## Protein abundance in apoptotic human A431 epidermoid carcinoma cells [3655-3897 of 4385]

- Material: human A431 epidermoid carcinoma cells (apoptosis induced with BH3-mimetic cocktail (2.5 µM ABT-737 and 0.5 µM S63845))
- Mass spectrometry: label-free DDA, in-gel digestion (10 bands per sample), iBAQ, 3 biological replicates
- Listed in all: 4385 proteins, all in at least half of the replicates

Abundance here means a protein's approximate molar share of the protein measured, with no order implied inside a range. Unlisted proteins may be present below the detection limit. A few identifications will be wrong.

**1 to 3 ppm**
- ADAM9
- ADGRE5
- ADGRF1
- AFDN
- AFG2B
- AIRIM
- AKAP8L
- ALDH4A1
- AMY2A/AMY2B
- ANAPC4
- ANXA6
- AP1G2
- APPL1
- ARHGAP35
- ARHGEF2
- ARHGEF7
- ARID1B
- ARIH2
- ASAP1
- ATPAF1
- ATXN3
- BIN1
- BSDC1
- C1orf50
- C2orf49
- CACTIN
- CC2D1B
- CCNY
- CD109
- CD2BP2
- CEP43
- CERT1
- CETN3
- CHD1L
- CHD2
- CLASP1
- CLPX
- CNKSR1
- COG2
- COG3
- COG7
- COG8
- COMMD4
- COQ7
- CORO2A
- CPTP
- CRNKL1
- CTR9
- DDX24
- DDX52
- DNAJA4
- DOCK1
- DOCK7
- DPP7
- DSC1
- ECE1
- ECM1
- EDC3
- EHHADH
- EIF2D
- EPM2AIP1
- ERCC3
- EXOC1
- EXTL3
- FARS2
- FASTKD5
- FBXO21
- FLAD1
- FLG
- FNBP1L
- FOCAD
- FYB1
- GATB
- GFM2
- GLIPR2
- GLYR1
- GNPAT
- GNPDA2
- GOLGA2
- GOLGA5
- GPHN
- GSDMD
- GTF2H1
- GTF3C3
- GTF3C4
- GTPBP8
- HDGFL2
- HDGFL3
- HEATR3
- HNRNPLL
- HTRA2
- HTT
- INF2
- INTS3
- ISG20
- KIF3A
- KIFC1
- KLC4
- KPLCE
- KRT80
- KTI12
- L2HGDH
- LAMA5
- LAS1L
- LLGL1
- LNPK
- LPGAT1
- LRCH3
- LSR
- MAN2A1
- MAN2B1
- MAP4K4
- MAPK9
- MAU2
- MBD3
- MED16
- MED24
- METTL5
- MFN1
- MGAT2
- MIER1
- MKI67
- MMTAG2
- MON2
- MORC2
- MROH1
- MRPS18C
- MUL1
- NAGA
- NCCRP1
- NEU1
- NHERF2
- NIP7
- NOB1
- NOC2L
- NOL9
- NSMCE1
- NSMCE4A
- NT5DC3
- NUDT14
- NUFIP2
- NUP214
- NUP62
- OGFOD2
- OTUD1
- OXNAD1
- OXSM
- PACS1
- PARP4
- PATL1
- PBX1/PBX4/PBX2/…
- PEX6
- PFKFB3
- PHAX
- PIH1D1
- PKP2
- PLEKHJ1
- PMF1
- PNLIP
- PNO1
- PPOX
- PPP1R10
- PPP1R21
- PPP4R2
- PPWD1
- PRCP
- PRMT7
- PRORP
- PRPF3
- PTBP3
- PTK2
- PTRH1
- PXDN
- QPCTL
- RAB7B
- RABGAP1
- RALBP1
- RANBP6
- RAVER1
- RB1CC1
- REEP6
- REPIN1
- RNF121
- RNF123
- RNF20
- RPRD1A
- RTF1
- RUFY1
- SAC3D1
- SART1
- SBF1
- SCLY
- SEC16A
- SEPHS2
- SERPINB12
- SGF29
- SHMT1
- SIRT2
- SLC25A15
- SLC25A19
- SLC30A6
- SLC44A1
- SMG1
- SPAG7
- SRL
- STAT6
- STIM1
- SYK
- TBK1
- THUMPD3
- TJP2
- TNC
- TOM1
- TOP2B
- TPRKB
- TRIM11
- TRIM56
- TRIP11
- TRIP13
- TUBGCP6
- TUSC2
- TYSND1
- UBE3C
- UBR1
- UBR7
- UBXN6
- UNC13D
- URB2
- USF2/USF1
- USP24
- VIM
- VIRMA
- VNN1
- VPS36
- VPS51
- WDR43
- WDR70
- WDR75
- WNK1/WNK4
- XPO4
- XYLT2
- YLPM1
- ZC3H14